# Mus musculus Tmem176a Transmembrane protein 176A

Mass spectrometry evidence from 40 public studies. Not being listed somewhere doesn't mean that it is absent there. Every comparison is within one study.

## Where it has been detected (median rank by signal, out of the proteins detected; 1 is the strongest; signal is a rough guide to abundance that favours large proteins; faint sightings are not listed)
hepatoma cells; no. 2400 of 8600 (1 study)
pulmonary artery smooth muscle cells; no. 1300 of 2200 (1 study)
Hepa 1-6 cells; no. 2600 of 6100 (2 studies, 1700 to 3500)
γδT17 cells; no. 3000 of 6100 (1 study)
kidney; no. 3200 of 6600 (7 studies, 2100 to 4500)
lung; no. 4500 of 8400 (5 studies, 940 to 5000)
liver; no. 4700 of 8000 (4 studies, 4000 to 5000)
embryonic fibroblasts; no. 4300 of 6500 (2 studies, 2600 to 6000)
spleen; no. 4900 of 8200 (2 studies, 4800 to 5000)
ML-1 cells; no. 4600 of 7000 (1 study)
stomach; no. 5400 of 8000 (2 studies, 5100 to 5600)
intestine; no. 5400 of 8000 (1 study)

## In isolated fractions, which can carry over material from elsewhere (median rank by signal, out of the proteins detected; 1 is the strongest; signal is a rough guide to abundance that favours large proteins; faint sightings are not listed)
B16-F1R2 cells, extracellular vesicles; no. 210 of 1500 (1 study)
B16-F1 cells, extracellular vesicles; no. 290 of 1500 (1 study)
B16-F10 cells, extracellular vesicles; no. 350 of 1500 (1 study)
E0771 LM2 cells, plasma membrane; no. 900 of 3300 (1 study)

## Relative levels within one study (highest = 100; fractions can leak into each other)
fractions of 4T1 cells: small extracellular vesicles 100, 2800 g pellet 65, blebbisomes 54, large extracellular vesicles 51, down to motile vesicles 44

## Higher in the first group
Lactobacillus reuteri lysate vs untreated, day 2 of differentiation [3T3-L1 adipocytes differentiated in culture]: 4.3-fold (n=4)
anti-CD40 + IL-4 (40 h) vs naive [B cells purified from lymph nodes of adult C57BL/6 mice]: quantified only in CD40 + IL-4 (n=3)
Compound 27 Elovl1 inhibitor (5 days) vs vehicle [cytoplasmic fraction of bone marrow cells from INR leukemic mice co-cultured with bone marrow endothelial cells]: 3-fold (n=3)
Compound 27 Elovl1 inhibitor (7 days) vs vehicle [membrane fraction of bone marrow cells from INR leukemic mice co-cultured with bone marrow endothelial cells]: 1.8-fold (n=3)
wild-type C. rodentium-attached cells (6 dpi) vs uninfected [EpCAM+ colonic epithelial cells sorted from distal colon of C57BL/6 mice]: 2.3-fold (n=3)
CRM12 C. rodentium-attached cells (6 dpi) vs uninfected [EpCAM+ colonic epithelial cells sorted from distal colon of C57BL/6 mice]: 2.5-fold (n=3)
CYLD-deficient vs wild-type, day 3 of reprogramming [mouse embryonic fibroblasts and early iPSC colonies during reprogramming with Yamanaka factors]: quantified only in KO day 3 (n=3)
LPS (24 h) vs untreated, in wild type cells [immortalized adult-derived mouse microglial (IMG) cells]: 2.5-fold (n=3)
LPS (24 h) vs untreated, in Kdm5b knockout cells [immortalized adult-derived mouse microglial (IMG) cells]: 3.5-fold (n=3)
CDAHFD vs regular chow [liver of mice]: 1.9-fold (n=6)
CCl4 vs olive oil control [liver of male C57BL/6 mice]: 1.7-fold (n=3)
advanced NASH (fibrotic) vs normal [liver of mice]: 3.2-fold (n=8)
bleomycin vs saline, in Vcan heterozygous mice [lung tissue of mice]: 2.4-fold (n=3)
osmotic stress (sucrose 450 mosm/L, 24 h) vs control medium, both Bpgm knockdown [mouse embryonic fibroblast (MEF) cells]: 4-fold (n=5)
CpG vs mock [MutuDC dendritic cell line from mouse]: quantified only in CpG (n=3)
4 weeks vs 1 week of age [spleen of C57BL/6J mice]: 2.7-fold (n=10)

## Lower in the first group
Eif4a1 knockout vs wild type [splenic B cells from Cd23-cre mice activated for 24 h on CD40L-expressing feeder cells with IL-4]: 2.3-fold (n=3)
C. rodentium-attached vs non-attached cells, wild-type infection at 6 dpi [EpCAM+ colonic epithelial cells sorted from distal colon of C57BL/6 mice]: 2.3-fold (n=3)
C. rodentium-attached vs non-attached cells, CRM12 infection at 6 dpi [EpCAM+ colonic epithelial cells sorted from distal colon of C57BL/6 mice]: 1.6-fold (n=3)
day 3 vs day 0 of reprogramming, CYLD-deficient [mouse embryonic fibroblasts and early iPSC colonies during reprogramming with Yamanaka factors]: 7.4-fold (n=3)
Cideb ASO vs control ASO, both on CDAHFD [liver of mice fed a choline-deficient, L-amino acid-defined, high-fat diet]: 1.5-fold (n=6)
NPLC0393 vs no NPLC0393, both with CCl4 [liver of male C57BL/6 mice]: 1.8-fold (n=3)
Ndufs4 knockout vs non-targeting control [allograft tumors of mouse melanoma cells grown in C57BL/6 mice]: 2-fold (n=4)

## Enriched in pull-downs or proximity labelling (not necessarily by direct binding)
LysoTag lysosome IP vs mock IP [anti-HA pull-downs from homozygous VPS35 D620N knock-in mouse embryonic fibroblasts]: 9.1-fold (n=6)

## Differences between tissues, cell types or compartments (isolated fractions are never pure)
MoVes vs small EVs [extracellular vesicles from mouse 4T1 breast cancer cells]: 2-fold lower (n=3)

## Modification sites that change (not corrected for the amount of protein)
T173 O-GalNAc glycosylation (Q9DCS1): Galnt3 knockout vs wild type [submandibular gland of six-month-old male mice]: 2.8-fold lower (n=2)